**LOC100798328, Branched-chain-amino-acid aminotransferase, Glycine max**

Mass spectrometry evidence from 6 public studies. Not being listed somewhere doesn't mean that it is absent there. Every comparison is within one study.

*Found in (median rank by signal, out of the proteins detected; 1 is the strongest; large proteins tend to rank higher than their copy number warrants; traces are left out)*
- seed: rank 1100 of 3500 (1 study)
- root: rank 1600 of 5500 (1 study)
- leaf: rank 1300 of 1900 (3 studies, 1100 to 2100)
- alternative protein food: rank 2500 of 4300 (1 study)